## LCP1 – Lymphocyte cytosolic protein 1 in Equus caballus

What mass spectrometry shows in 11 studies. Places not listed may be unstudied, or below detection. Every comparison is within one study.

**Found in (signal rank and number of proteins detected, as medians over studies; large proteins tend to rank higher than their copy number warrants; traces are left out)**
common digital extensor tendon | rank 90 of 3800 (1 study)
superficial digital flexor tendon | rank 110 of 4600 (1 study)
deep digital flexor tendon | rank 120 of 3900 (1 study)
endometrium | rank 260 of 2000 (1 study)
seminal plasma | rank 140 of 550 (1 study)
yolk sac fluid | rank 190 of 660 (1 study)
synovial fluid | rank 220 of 420 (2 studies, 89 to 350)
left atrium | rank 1100 of 3100 (3 studies, 620 to 1900)
right atrium | rank 1400 of 3900 (2 studies, 1100 to 1600)
articular cartilage | rank 1400 of 3000 (1 study)
right ventricle | rank 1900 of 4600 (1 study)
left ventricle | rank 1700 of 3600 (2 studies, 1600 to 1800)

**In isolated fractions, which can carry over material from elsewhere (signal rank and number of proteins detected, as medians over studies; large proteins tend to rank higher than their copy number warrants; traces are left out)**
blood plasma, depleted of abundant proteins | rank 65 of 930 (1 study)